== 2-Phosphoglyceric acid ==

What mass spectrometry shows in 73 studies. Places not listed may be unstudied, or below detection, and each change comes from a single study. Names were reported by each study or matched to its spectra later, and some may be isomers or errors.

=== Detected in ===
- blood plasma (Mus musculus) | 6 studies
- liver (Mus musculus) | 6 studies
- blood serum (Mus musculus) | 3 studies
- kidney (Mus musculus) | 3 studies
- blood plasma (Homo sapiens) | 2 studies
- blood (Homo sapiens) | 2 studies
- feces (Homo sapiens) | 2 studies
- brown adipose tissue (Mus musculus) | 2 studies
- skeletal muscle (Mus musculus) | 2 studies
- heart (Mus musculus) | 2 studies
- liver (Rattus norvegicus) | 2 studies
- whole animal (Aphaenogaster picea) | 1 study
- cultured cells (Beauveria bassiana) | 1 study
- whole animal (Caenorhabditis elegans) | 1 study
- L1 larva (Caenorhabditis elegans) | 1 study
- blood serum (Canis lupus familiaris) | 1 study
- root (Cynodon transvaalensis with Belonolaimus longicaudatus) | 1 study
- whole larva (Danio rerio) | 1 study
- brain (Danio rerio) | 1 study
- eye (Danio rerio) | 1 study
- fin (Danio rerio) | 1 study
- heart (Danio rerio) | 1 study
- intestine (Danio rerio) | 1 study
- liver (Danio rerio) | 1 study
- muscle (Danio rerio) | 1 study
- blood serum (Danio rerio) | 1 study
- cultured cells (Escherichia coli) | 1 study
- scalp (Homo sapiens) | 1 study
- breast milk (Homo sapiens) | 1 study
- HepG2 cells (Homo sapiens) | 1 study
- liver (Homo sapiens) | 1 study
- HaCaT cells (Homo sapiens) | 1 study
- thyroid (Homo sapiens) | 1 study
- fallopian tube epithelial cells (Homo sapiens) | 1 study
- ovarian cancer cells (Homo sapiens) | 1 study
- BIN-67 cells (Homo sapiens) | 1 study
- A549 cells (Homo sapiens) | 1 study
- A549 cells (Homo sapiens with Rickettsia parkeri) | 1 study
- JHOC-5 cells (Homo sapiens) | 1 study
- blood serum (Homo sapiens) | 1 study
- urine (Homo sapiens) | 1 study
- HEK293 cells (Homo sapiens) | 1 study
- HEK293T cells (Homo sapiens) | 1 study
- MDA-MB-231 cells (Homo sapiens) | 1 study
- IMR-90 cells (Homo sapiens) | 1 study
- pancreas (Homo sapiens) | 1 study
- neural progenitor cells (Homo sapiens) | 1 study
- iPSC-derived forebrain neurons (Homo sapiens) | 1 study
- 143B cells (Homo sapiens) | 1 study
- 143B cells (Homo sapiens with Saccharomyces cerevisiae) | 1 study
- induced pluripotent stem cells (Mus musculus) | 1 study
- kidney cortex (Mus musculus) | 1 study
- blood serum (Mus musculus with Citrobacter portucalensis) | 1 study
- urine (Mus musculus with Anaerostipes sp.) | 1 study
- urine (Mus musculus with Citrobacter portucalensis) | 1 study
- podocytes (Mus musculus) | 1 study
- hippocampus (Mus musculus) | 1 study
- hypothalamus (Mus musculus) | 1 study
- medulla (Mus musculus) | 1 study
- midbrain (Mus musculus) | 1 study
- olfactory bulb (Mus musculus) | 1 study
- pons (Mus musculus) | 1 study
- thalamus (Mus musculus) | 1 study
- basal ganglia (Mus musculus) | 1 study
- feces (Mus musculus) | 1 study
- heart ventricle (Mus musculus) | 1 study
- subcutaneous adipose tissue (Mus musculus) | 1 study
- hypothalamus neurons (Mus musculus) | 1 study
- bladder (Mus musculus) | 1 study
- lung (Mus musculus) | 1 study
- quadriceps muscle (Mus musculus) | 1 study
- pancreas (Mus musculus) | 1 study
- spleen (Mus musculus) | 1 study
- thymus (Mus musculus) | 1 study
- tongue (Mus musculus) | 1 study
- brain (Mus musculus) | 1 study
- gastrocnemius muscle (Mus musculus) | 1 study
- extensor digitorum longus muscle (Mus musculus) | 1 study
- soleus muscle (Mus musculus) | 1 study
- 3T3-L1 cells (Mus musculus) | 1 study
- HY15549 cells (Mus musculus) | 1 study
- cultured cells (Porphyromonas gingivalis) | 1 study
- hippocampus (Rattus norvegicus) | 1 study
- hypothalamus (Rattus norvegicus) | 1 study
- heart (Rattus norvegicus) | 1 study
- brain (Rattus norvegicus) | 1 study
- right ventricle (Rattus norvegicus) | 1 study
- right atrium (Rattus norvegicus) | 1 study
- cultured cells (Staphylococcus aureus) | 1 study
- flag leaf (Triticum aestivum) | 1 study
- endosperm (Zea mays) | 1 study
- kernel (Zea mays) | 1 study
- dental plaque (microbial community with Homo sapiens) | 1 study

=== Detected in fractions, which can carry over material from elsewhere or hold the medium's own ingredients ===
- cultured cells, ethyl acetate extract of culture broth (Escherichia coli) | 1 study
- breast milk, fat fraction (Homo sapiens) | 1 study
- breast milk, skim fraction (Homo sapiens) | 1 study

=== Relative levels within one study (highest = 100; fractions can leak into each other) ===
- Mus musculus: olfactory bulb 100, cerebral cortex 42, basal ganglia 29, midbrain 28, down to medulla 18

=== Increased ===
- day 7 of differentiation vs day 0, control siRNA, in mouse 3T3-L1 cells: 3.5-fold (n=3)
- dimethyl-α-KG vs none, Idh3b siRNA, day 7 of differentiation, in mouse 3T3-L1 cells: 1.6-fold (n=3)
- E. lenta AB12n2 colonization vs germ-free, in serum of gnotobiotic male C57BL/6J mice: 1.8-fold (n=4)
- 16 weeks vs 3 weeks old, in cerebellum of male and female C57BL/6NCrl mice: 4.2-fold (n=16)
- chronic 10% CCl4 vs olive oil control, in feces of mice: 1.5-fold (n=6)
- acute 5% CCl4 (single dose) vs olive oil control, in feces of mice: 1.8-fold (n=6)
- prenatal rapamycin vs vehicle in Tsc1 knockout, in kidneys of newborn (P0) mice: 1.8-fold (n=5)
- old vs young mice, both injected with PBS, in kidney of male C57BL/6J mice: 2.9-fold (n=4)
- 17 weeks (vehicle, 6 weeks) vs 11 weeks baseline, in liver of male ZDF rats: 3-fold (n=8)
- SC144 vs vehicle, both in monocrotaline rats, in right ventricular free wall of adult male rats: 1.9-fold (n=10)

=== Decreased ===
- Idh3b siRNA vs control siRNA, day 7 of differentiation, in mouse 3T3-L1 cells: 3.3-fold (n=3)
- high temperature vs control temperature, 7 days, in flag leaves of bread wheat cultivar Sonalika: 18-fold (n=6)
- high temperature vs control temperature, 10 days, in flag leaves of stay-green bread wheat genotype: 2.2-fold (n=6)
- UQCRC1 knockout vs wild type, in human HEK293T cells: 1.7-fold (n=6)
- 24-month-old vs 3-month-old, in kidney of female C57BL/6NCrl mice: 1.5-fold (n=7)
- TRACK transgenic vs wild type, both on regular chow, in kidney cortex of adult male C57BL/6 mice: 3-fold (n=4)
- streptozotocin-induced diabetes vs non-diabetic, both on normal control diet, in liver of adult male C57BL/6J mice fasted 16 h and then fed a liquid diet: 1.7-fold (n=8)

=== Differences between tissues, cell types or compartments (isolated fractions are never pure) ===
- portal vein plasma vs cardiac plasma, both on chow diet, in Mus musculus blood plasma: 3.2-fold higher (n=8)